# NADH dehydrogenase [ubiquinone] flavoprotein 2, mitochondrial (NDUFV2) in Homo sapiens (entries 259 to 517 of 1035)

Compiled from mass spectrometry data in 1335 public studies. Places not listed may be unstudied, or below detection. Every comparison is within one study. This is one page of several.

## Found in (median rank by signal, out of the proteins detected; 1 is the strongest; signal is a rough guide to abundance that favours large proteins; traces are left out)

* MCF-7 cells — rank 1200 of 4600 (28 studies, middle half 970 to 1800)
* prostate tumor orthograft (Homo sapiens with Mus musculus) — rank 960 of 3000 (1 study)
* iPSC-derived neuronal cells — rank 1600 of 7600 (1 study)
* olfactory bulb — rank 980 of 3000 (2 studies, 700 to 1300)
* NT2 cells — rank 1400 of 6100 (2 studies, 1100 to 1600)
* H1975 cells — rank 980 of 3000 (1 study)
* DKFZ-BT40 cells — rank 1300 of 5600 (1 study)
* 143B cells — rank 1200 of 4500 (1 study)
* cultured breast cell line — rank 1500 of 6900 (1 study)
* Flp-In T-REx 293 cells — rank 1600 of 8300 (1 study)
* LM3 cells — rank 1300 of 5300 (1 study)
* pericytes (Homo sapiens with Severe acute respiratory syndrome coronavirus 2) — rank 1500 of 6500 (1 study)
* JJN-3 cells — rank 1700 of 8400 (1 study)
* synovial fibroblasts — rank 1200 of 4100 (2 studies, 510 to 1800)
* glioblastoma cells — rank 1300 of 5000 (6 studies, 390 to 2000)
* SUIT-2.028 cells — rank 760 of 1700 (1 study)
* SK-N-BE(2)-C cells — rank 1200 of 4700 (1 study)
* EBC-1 cells — rank 1300 of 5000 (2 studies, 840 to 1700)
* iris — rank 950 of 2800 (1 study)
* umbilical vein endothelial cells — rank 1400 of 5600 (4 studies, 1200 to 1500)
* gastric cancer cell lines — rank 1600 of 7500 (1 study)
* myospheres — rank 910 of 2500 (1 study)
* iPSC-derived macrophages — rank 1300 of 5300 (3 studies, 550 to 2000)
* intestine — rank 890 of 2400 (2 studies, 580 to 1200)
* pancreatic islets — rank 1300 of 4700 (3 studies, 430 to 1400)
* VCaP cells — rank 1500 of 6300 (2 studies, 520 to 2400)
* hepatocytes — rank 1100 of 3500 (7 studies, 710 to 1400)
* glioblastoma tumor — rank 1000 of 3100 (1 study)
* neural progenitor cells — rank 1600 of 7300 (3 studies, 1200 to 2200)
* cultured adipocytes — rank 1400 of 6000 (1 study)
* cancer-associated fibroblasts — rank 1500 of 6700 (2 studies, 1100 to 1900)
* perirhinal cortex — rank 1300 of 4900 (1 study)
* TEX cells — rank 1500 of 6800 (1 study)
* luminal progenitor cells — rank 1400 of 5800 (1 study)
* HBLAK cells — rank 920 of 2400 (1 study)
* stem cell-derived cerebral organoids — rank 1400 of 5600 (1 study)
* hepatocyte-like cells — rank 1100 of 3300 (1 study)
* KURAMOCHI cells — rank 1300 of 5100 (1 study)
* T24 cells — rank 1400 of 5700 (3 studies, 1200 to 2200)
* cerebral organoids — rank 1500 of 6100 (7 studies, 680 to 1700)
* iPSC-derived midbrain dopaminergic neurons — rank 1600 of 6800 (2 studies, 1400 to 1800)
* SK-N-BE(2) cells (Homo sapiens with Human alphaherpesvirus 3) — rank 1400 of 5600 (1 study)
* double-positive cells — rank 1400 of 5800 (1 study)
* SaOS-2 cells — rank 1400 of 5400 (2 studies, 190 to 2600)
* THP-1 macrophages (Homo sapiens with Vaccinia virus) — rank 1600 of 7200 (1 study)
* SK-OV-3 cells — rank 1100 of 3400 (6 studies, 480 to 2300)
* sperm — rank 1200 of 4000 (7 studies, 660 to 2600)
* articular chondrocytes — rank 1600 of 7200 (1 study)
* coronary artery — rank 570 of 880 (1 study)
* pancreatic ductal adenocarcinoma xenograft (Homo sapiens with Mus musculus) — rank 1000 of 2800 (1 study)
* paraganglioma — rank 1100 of 3500 (1 study)
* peripheral blood leukemia cells — rank 1400 of 5600 (3 studies, 1200 to 1500)
* cardiac fibroblasts — rank 1200 of 3900 (1 study)
* appendix — rank 860 of 2000 (1 study)
* neuroepithelial stem cells — rank 1100 of 3200 (1 study)
* HEK293T cells — rank 1400 of 5500 (42 studies, middle half 1000 to 2300)
* HUVEC-CS cells — rank 1500 of 5900 (1 study)
* 22Rv1 cells — rank 1400 of 5100 (9 studies, middle half 740 to 1500)
* high-grade glioma — rank 1100 of 3500 (2 studies, 1100 to 1200)
* HEK293 cells — rank 1500 of 6000 (47 studies, middle half 1100 to 1800)
* 2-cell embryo — rank 1500 of 6100 (1 study)
* coronary artery endothelial cells — rank 1300 of 4700 (3 studies, 1200 to 1800)
* ileal surface epithelium — rank 630 of 1100 (1 study)
* urothelial cells — rank 1700 of 7500 (1 study)
* CD3+ T cells — rank 1100 of 3100 (1 study)
* oral squamous cell carcinoma — rank 1300 of 4600 (1 study)
* A431 cells — rank 1500 of 6200 (4 studies, 980 to 2100)
* meninges — rank 960 of 2400 (1 study)
* urothelial cells (Homo sapiens with BK polyomavirus) — rank 1700 of 7500 (1 study)
* astrocytes — rank 1200 of 4000 (3 studies, 1000 to 1600)
* colorectal cancer organoids — rank 1600 of 6300 (2 studies, 1300 to 1800)
* peripheral blood AML blasts — rank 1500 of 5500 (1 study)
* pericytes (Homo sapiens with Human immunodeficiency virus 1 with Severe acute respiratory syndrome coronavirus 2) — rank 1600 of 6500 (1 study)
* fibroblasts — rank 1500 of 5700 (6 studies, 1200 to 2200)
* iPSC-derived cardiac cells — rank 1600 of 6800 (1 study)
* SK-MEL-28 cells — rank 1700 of 7000 (2 studies, 1400 to 1900)
* distal colon — rank 780 of 1600 (1 study)
* A549 cells (Homo sapiens with Influenza A virus) — rank 1700 of 7100 (4 studies, 1500 to 2100)
* LNCaP AI cells — rank 1600 of 6700 (1 study)
* A549 cells — rank 1600 of 6300 (26 studies, middle half 1200 to 2000)
* peripheral blood mononuclear cells — rank 1600 of 6100 (4 studies, 360 to 2000)
* MDA-MB-231-LM2 cells — rank 1500 of 5600 (1 study)
* cortical plate — rank 1000 of 2600 (1 study)
* CHLA-266 cells — rank 1000 of 2700 (1 study)
* UMRC-2 cells — rank 980 of 2400 (1 study)
* NCI-H292 cells — rank 900 of 2000 (1 study)
* femoral artery — rank 1200 of 3600 (1 study)
* epiretinal membrane — rank 680 of 1200 (1 study)
* vertebra bone marrow — rank 1500 of 5400 (1 study)
* colorectal tumor — rank 1300 of 4000 (5 studies, 660 to 1500)
* testis — rank 1300 of 3900 (2 studies, 920 to 1600)
* PeTa cells — rank 1200 of 3700 (1 study)
* HCT116 cells — rank 1500 of 5400 (32 studies, middle half 1100 to 1700)
* trophectoderm stem cells — rank 1100 of 3000 (1 study)
* glioma stem cells — rank 1900 of 8500 (2 studies)
* OKF6/TERT1 cells — rank 1300 of 4100 (1 study)
* brain organoids (Homo sapiens with Oropouche virus) — rank 1500 of 5200 (1 study)
* pancreatic tumor — rank 1500 of 5100 (4 studies, 1400 to 1600)
* kidney organoids — rank 1300 of 3800 (2 studies, 980 to 1600)
* H292 cells — rank 840 of 1700 (1 study)
* skin organoid epidermis — rank 1700 of 7100 (1 study)
* anus — rank 1000 of 2600 (1 study)
* oocytes — rank 910 of 1900 (1 study)
* MOLT-4 cells — rank 1500 of 5600 (2 studies, 1500 to 1600)
* monocyte-derived macrophages — rank 1400 of 4300 (9 studies, middle half 1000 to 1500)
* vertebra — rank 1600 of 5700 (1 study)
* brain microvascular endothelial cells — rank 1500 of 4900 (5 studies, 860 to 1800)
* BLM cells — rank 1800 of 7700 (1 study)
* C3A cells — rank 1200 of 3400 (1 study)
* placenta — rank 930 of 2000 (2 studies, 410 to 1500)
* THP-1 cells — rank 1400 of 4600 (18 studies, middle half 1200 to 1800)
* iPSC-derived skeletal muscle cells — rank 710 of 1200 (1 study)
* aortic endothelial cells — rank 1600 of 6100 (2 studies, 760 to 2500)
* hepatocyte spheroids — rank 1200 of 3200 (3 studies, 1100 to 1200)
* pancreatic duct-like organoids — rank 1500 of 5200 (2 studies, 1400 to 1600)
* mitral valve — rank 1100 of 3000 (1 study)
* intestinal epithelial cell monolayers — rank 1600 of 5500 (1 study)
* CD34+ bone marrow cells — rank 1300 of 4100 (1 study)
* muscle-tendon tissue — rank 1200 of 3000 (1 study)
* induced pluripotent stem cells — rank 1800 of 7300 (16 studies, middle half 1100 to 2500)
* aortic valve — rank 1300 of 3800 (1 study)
* Expi293F cells — rank 1200 of 3400 (1 study)
* lung tumor — rank 1500 of 4700 (5 studies, 830 to 2100)
* AML blasts — rank 1600 of 5800 (2 studies, 1500 to 1700)
* ovarian tumor — rank 1800 of 7300 (3 studies, 750 to 2100)
* HEK293A cells — rank 1400 of 4400 (1 study)
* skull — rank 1500 of 5100 (1 study)
* SH-SY5Y cells — rank 1800 of 7300 (14 studies, middle half 1400 to 2200)
* epidermis — rank 1000 of 2200 (2 studies, 740 to 1300)
* HepaRG cells — rank 1000 of 2200 (3 studies, 820 to 1000)
* MUTZ-3 cells — rank 1400 of 4200 (1 study)
* SIG-M5 cells — rank 1600 of 5800 (1 study)
* HT-1080 cells — rank 1900 of 8200 (3 studies, 1500 to 2300)
* cancer cell lines — rank 1800 of 6900 (2 studies, 1100 to 2500)
* GP2d cells — rank 1700 of 6200 (1 study)
* prostate — rank 1100 of 2500 (3 studies, 780 to 1300)
* alveolar type 2 epithelial cells — rank 1100 of 2600 (1 study)
* Ramos cells — rank 1400 of 4500 (5 studies, 850 to 2000)
* MD55A3 cells — rank 1900 of 7700 (1 study)
* MNT-1 cells — rank 1600 of 5800 (2 studies, 930 to 2400)
* SNU-387 cells — rank 1700 of 6300 (2 studies, 1100 to 2400)
* renal proximal tubular epithelial cells — rank 1900 of 7500 (1 study)
* iPSC-derived neural stem cells — rank 850 of 1500 (1 study)
* air-liquid interface bronchial epithelial cultures (Homo sapiens with Rhinovirus C) — rank 960 of 1900 (1 study)
* urinary bladder — rank 1500 of 4600 (1 study)
* OCI-AML5 cells — rank 1700 of 5900 (1 study)
* iPSC-derived midbrain progenitor cells — rank 1800 of 6700 (1 study)
* granulosa cells — rank 1400 of 4000 (4 studies, 600 to 2100)
* pancreatic cancer cells — rank 1700 of 6300 (3 studies, 330 to 2300)
* MCF7-TR cells — rank 790 of 1300 (1 study)
* lentoid bodies — rank 2100 of 8700 (1 study)
* carotid atherosclerotic plaque — rank 1500 of 4400 (1 study)
* BJ-5ta cells — rank 1800 of 6400 (1 study)
* hepatic progenitor cells — rank 1300 of 3400 (1 study)
* organotypic epidermis — rank 1800 of 6700 (1 study)
* K562 cells — rank 1700 of 5900 (23 studies, middle half 1200 to 2500)
* CD34+ hematopoietic stem/progenitor cells — rank 1900 of 7000 (1 study)
* renal proximal tubular epithelial cells (Homo sapiens with BK polyomavirus) — rank 1900 of 7500 (1 study)
* thrombus — rank 1100 of 2300 (1 study)
* OCI-AML2 cells — rank 1600 of 5200 (2 studies, 1200 to 2100)
* esophagus — rank 1300 of 3400 (5 studies, 540 to 2500)
* HCC1937 cells — rank 1400 of 4100 (1 study)
* SeAx cells — rank 1300 of 3500 (1 study)
* SK-MEL-239 cells — rank 1500 of 4700 (1 study)
* Ishikawa cells — rank 1400 of 3900 (1 study)
* BT-549 cells — rank 1900 of 7000 (3 studies, 1700 to 2000)
* skin fibroblasts — rank 1400 of 4100 (8 studies, middle half 1000 to 2200)
* HEL cells — rank 1700 of 5500 (1 study)
* amniotic fluid cells — rank 1200 of 2700 (1 study)
* 451Lu cells — rank 1400 of 4000 (1 study)
* enteroids — rank 1800 of 6300 (1 study)
* keratinocytes — rank 1500 of 4100 (4 studies, 1200 to 1800)
* gingival epithelial cells — rank 770 of 1100 (1 study)
* head and neck squamous cell carcinoma tumor — rank 2200 of 9200 (1 study)
* DAOY cells — rank 1800 of 5900 (2 studies, 1300 to 2300)
* KG-1 cells — rank 1800 of 6000 (1 study)
* SW620 cells — rank 1600 of 5000 (6 studies, 800 to 2400)
* A549-hACE2 cells (Homo sapiens with Severe acute respiratory syndrome coronavirus 2) — rank 1900 of 6700 (1 study)
* iPSC-derived neural stem cells (Homo sapiens with Zika virus) — rank 890 of 1500 (1 study)
* liver spheroids — rank 1800 of 5900 (1 study)
* A375 cells — rank 1700 of 5800 (15 studies, middle half 1100 to 2300)
* HK-2 cells — rank 1600 of 4600 (2 studies, 960 to 2200)
* NCI-H929 cells — rank 2100 of 8500 (1 study)
* thymus — rank 1300 of 3100 (1 study)
* monocytes — rank 1300 of 3000 (3 studies, 1200 to 1400)
* A549-hACE2 cells — rank 1900 of 6700 (1 study)
* K029A cells — rank 1900 of 6600 (1 study)
* NBL-S cells — rank 1400 of 3900 (1 study)
* NB4 cells — rank 1600 of 4900 (2 studies, 1400 to 1900)
* HGEK-16 gingival keratinocytes (Homo sapiens with Aggregatibacter aphrophilus) — rank 1300 of 3300 (1 study)
* mature monocyte-derived dendritic cells (Homo sapiens with human herpesvirus 1) — rank 1400 of 3800 (1 study)
* foreskin fibroblasts — rank 1700 of 5100 (2 studies, 1400 to 1900)
* blastocyst — rank 1800 of 5800 (1 study)
* OE19 cells — rank 1300 of 3200 (1 study)
* NCI-H1975 cells — rank 2100 of 7900 (1 study)
* dermal fibroblasts — rank 1600 of 5000 (9 studies, middle half 1500 to 1900)
* T47D cells — rank 1600 of 4700 (6 studies, 750 to 2500)
* A549 cells (Homo sapiens with Severe acute respiratory syndrome coronavirus 2) — rank 1500 of 4100 (4 studies, 1200 to 1900)
* adipose-derived stem cells — rank 1300 of 3100 (1 study)
* brainstem organoids — rank 1300 of 3000 (1 study)
* RERF-LC-KJ cells — rank 1300 of 3300 (1 study)
* blood platelets — rank 1200 of 2600 (4 studies, 880 to 1800)
* iPSC-derived neural stem cells (Homo sapiens with Dengue virus) — rank 900 of 1500 (1 study)
* embryonic stem cells — rank 2000 of 7100 (6 studies, 810 to 3900)
* HFFF2 cells — rank 1900 of 6700 (1 study)
* U2OS cells — rank 1700 of 5200 (16 studies, middle half 1400 to 2000)
* LS1034 cells — rank 2100 of 7900 (1 study)
* urothelial tumor cells — rank 1400 of 3700 (1 study)
* dermal lymphatic endothelial cells — rank 1600 of 4600 (1 study)
* trophoblast stem cells — rank 1700 of 5200 (2 studies, 1600 to 1800)
* Hs 578T cells — rank 1800 of 5800 (1 study)
* Huh7 xenograft tumor (Homo sapiens with Mus musculus) — rank 1600 of 4400 (1 study)
* SK-N-SH cells — rank 1400 of 3300 (1 study)
* colon submucosa/wall — rank 1300 of 3000 (1 study)
* A549 cells (Homo sapiens with Influenza B virus) — rank 1700 of 5300 (1 study)
* THP-1 macrophages — rank 1700 of 5200 (8 studies, middle half 1200 to 2300)
* SW480 cells — rank 2000 of 6900 (7 studies, 990 to 2700)
* Kasumi-1 cells — rank 1700 of 5200 (2 studies, 820 to 2600)
* COR-L24 cells — rank 2200 of 8500 (1 study)
* HFF-1 cells — rank 1600 of 4700 (4 studies, 780 to 1800)
* Huh7 cells (Homo sapiens with Severe acute respiratory syndrome coronavirus 2) — rank 2100 of 7600 (1 study)
* iPSC-derived astrocytes (Homo sapiens with JC polyomavirus) — rank 2100 of 7600 (1 study)
* Jurkat cells — rank 1900 of 6500 (15 studies, middle half 1400 to 2600)
* UPMD2 cells — rank 1400 of 3200 (1 study)
* Huh-7 Lunet cells — rank 1300 of 2700 (1 study)
* lung — rank 1500 of 4000 (8 studies, middle half 1100 to 1700)
* visceral adipose tissue — rank 1100 of 1900 (2 studies)
* IMR-90 cells — rank 2100 of 7500 (1 study)
* NALM-6 cells — rank 2200 of 8100 (1 study)
* umbilical cord blood — rank 1100 of 2200 (1 study)
* iPSC-derived astrocytes — rank 2000 of 6800 (4 studies, 690 to 3300)
* cortical organoids — rank 1700 of 4900 (4 studies, 1100 to 2200)
* MFM223 and MDA-MB-231 cells — rank 2000 of 6900 (1 study)
* SK-N-SH cells (Homo sapiens with Japanese encephalitis virus) — rank 1400 of 3200 (1 study)
* MO3.13 cells — rank 1100 of 2000 (3 studies, 650 to 2200)
* Huh1 cells — rank 1900 of 5900 (2 studies, 1800 to 2000)
* OCI-Ly1 cells — rank 2200 of 7900 (1 study)
* T2 cells — rank 1700 of 4700 (1 study)
* AsPC-1 cells — rank 1600 of 4000 (3 studies, 1200 to 2300)
* conventional CD4+ T cells — rank 1300 of 3000 (1 study)
* ARPE-19 cells — rank 2000 of 6600 (2 studies, 1200 to 2800)
* synovial membrane — rank 2100 of 7000 (1 study)
* RH36 cells — rank 1600 of 4300 (1 study)
* pancreas — rank 1300 of 2600 (5 studies, 630 to 1300)
* intracellular in epithelial cells (Pseudomonas aeruginosa with Homo sapiens) — rank 1600 of 4200 (1 study)
* SUM159PT cells — rank 1900 of 5600 (5 studies, 790 to 2800)
* RKO cells — rank 2000 of 6500 (6 studies, 1500 to 3800)
* mature monocyte-derived dendritic cells (Homo sapiens with human herpesvirus 2) — rank 1500 of 3800 (1 study)
* BT40 cells — rank 1700 of 4600 (1 study)
* T cells — rank 1400 of 3300 (4 studies, 1400 to 1800)
* mesenchymal stem cells — rank 1700 of 4800 (4 studies, 860 to 2500)
* olfactory mucosa — rank 1400 of 3300 (1 study)
* coronary artery smooth muscle cells — rank 1500 of 3600 (2 studies)
* thyroid — rank 1100 of 2000 (2 studies, 1100 to 1200)
* CD4+ CAR-T cells — rank 1800 of 5100 (1 study)
* gingiva — rank 950 of 1400 (1 study)
* stratum corneum — rank 1500 of 3500 (1 study)
* KGN cells — rank 1600 of 4100 (3 studies, 990 to 2100)
* placental villi (Homo sapiens with Zika virus) — rank 1400 of 3200 (1 study)